Proteins co-purifying with HA-tagged mGBP2 in Toxoplasma gondii-infected mouse embryonic fibroblasts

Guanylate-binding proteins are interferon-induced GTPases that gather on the vacuole in which Toxoplasma gondii lives inside host cells and help break its membrane. Embryonic fibroblasts from mGBP2-deficient mice were given either HA-tagged mGBP2 or an empty vector, primed with interferon-gamma for 16 hours and infected with the ME49 strain for 2 hours. The cells were lysed and immunoprecipitated with an anti-HA antibody. Proteins enriched over the empty-vector pull-down are candidate mGBP2 partners.

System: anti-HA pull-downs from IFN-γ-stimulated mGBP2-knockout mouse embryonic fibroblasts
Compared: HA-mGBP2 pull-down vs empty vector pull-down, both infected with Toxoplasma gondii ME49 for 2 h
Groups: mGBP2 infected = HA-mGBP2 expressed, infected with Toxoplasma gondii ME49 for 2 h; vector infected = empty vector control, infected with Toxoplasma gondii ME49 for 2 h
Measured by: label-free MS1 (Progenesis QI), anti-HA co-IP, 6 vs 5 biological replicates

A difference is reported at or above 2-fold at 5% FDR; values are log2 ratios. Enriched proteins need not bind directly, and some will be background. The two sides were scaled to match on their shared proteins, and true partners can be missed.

Of 458 proteins compared, 33 were enriched.

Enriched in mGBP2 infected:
Symbol	Protein name	Matched species	Log2 fold change	Consistent replicates
Gbp1	Guanylate-binding protein 1	Mus musculus	+5.7	6/6
Aifm1	Apoptosis-inducing factor 1, mitochondrial	Mus musculus	+5.3	6/6
Gbp2	Guanylate-binding protein 2	Mus musculus	+5.1	6/6
Nectin2	Nectin-2	Mus musculus	+2.9	5/5
Gbp5	Guanylate-binding protein 5	Mus musculus	+2.4	6/6
Ilf2	Interleukin enhancer-binding factor 2	Mus musculus	+2.4	6/6
Cct6a	T-complex protein 1 subunit zeta	Mus musculus	+2.4	6/6
Macroh2a1	Core histone macro-H2A.1	Mus musculus	+2.3	6/6
Rpn2	Dolichyl-diphosphooligosaccharide--protein glycosyltransferase subunit 2	Mus musculus	+2.3	6/6
Gls	Glutaminase kidney isoform, mitochondrial	Mus musculus	+2.3	6/6
BN1205_082410	Dense granule protein GRA12	Toxoplasma gondii	+2.3	6/6
Rangap1	Ran GTPase-activating protein 1	Mus musculus	+1.9	6/6
Ppp2r1a	Serine/threonine-protein phosphatase 2A 65 kDa regulatory subunit A alpha isoform	Mus musculus	+1.8	6/6
Etfdh	Electron transfer flavoprotein-ubiquinone oxidoreductase, mitochondrial	Mus musculus	+1.8	6/6
Nup155	Nuclear pore complex protein Nup155	Mus musculus	+1.7	5/6
Psma6	Proteasome subunit alpha type-6	Mus musculus	+1.7	6/6
Sqor	Sulfide:quinone oxidoreductase, mitochondrial	Mus musculus	+1.7	6/6
Etfb	Electron transfer flavoprotein subunit beta	Mus musculus	+1.7	6/6
Dpysl2	Dihydropyrimidinase-related protein 2	Mus musculus	+1.6	6/6
Gnas/Gna12	Guanine nucleotide-binding protein G(s) subunit alpha isoforms XLas	Mus musculus	+1.6	6/6
Tnpo1	Transportin-1	Mus musculus	+1.5	6/6
Uba52	Ubiquitin-ribosomal protein eL40 fusion protein	Mus musculus	+1.5	6/6
Casp12	Caspase-12	Mus musculus	+1.5	6/6
Atp5me	ATP synthase F(0) complex subunit e, mitochondrial	Mus musculus	+1.4	6/6
Atp5po	ATP synthase peripheral stalk subunit OSCP, mitochondrial	Mus musculus	+1.3	6/6
Ddost	Dolichyl-diphosphooligosaccharide--protein glycosyltransferase 48 kDa subunit	Mus musculus	+1.3	6/6
Rtn4	Reticulon-4	Mus musculus	+1.2	6/6
Rpl11	Large ribosomal subunit protein uL5	Mus musculus	+1.2	6/6
Prph	Peripherin	Mus musculus	+1.1	6/6
Copa	Coatomer subunit alpha	Mus musculus	+1.1	6/6
P10404	MLV-related proviral Env polyprotein	Mus musculus	+1.1	6/6
Scamp3	Secretory carrier-associated membrane protein 3	Mus musculus	+1.0	6/6
Maoa	Amine oxidase [flavin-containing] A	Mus musculus	+1.0	6/6

Besides the bait, Gbp1 and Gbp5 are among the most enriched proteins, which fits the known assembly of mouse GBPs into mixed complexes. The parasite dense-granule protein GRA12, which is secreted into the vacuole, co-purifies with mGBP2. Several mitochondrial, ER and proteasome proteins near the top are common background binders in affinity purifications and may not be specific partners.